## psaC Photosystem I iron-sulfur center in Vitis vinifera

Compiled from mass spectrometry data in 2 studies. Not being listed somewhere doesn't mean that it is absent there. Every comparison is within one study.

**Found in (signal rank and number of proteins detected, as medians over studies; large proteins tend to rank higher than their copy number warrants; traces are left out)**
young leaf (Vitis vinifera with Grapevine red blotch virus)  rank 240 of 2400 (1 study)
young leaf  rank 260 of 2400 (1 study)
leaf  rank 330 of 2900 (1 study)
leaf (Vitis vinifera with Grapevine red blotch virus)  rank 550 of 3000 (1 study)
berry mesocarp  rank 550 of 1400 (1 study)
leaf petiole  rank 1500 of 3900 (1 study)
leaf petiole (Vitis vinifera with Grapevine red blotch virus)  rank 1500 of 4000 (1 study)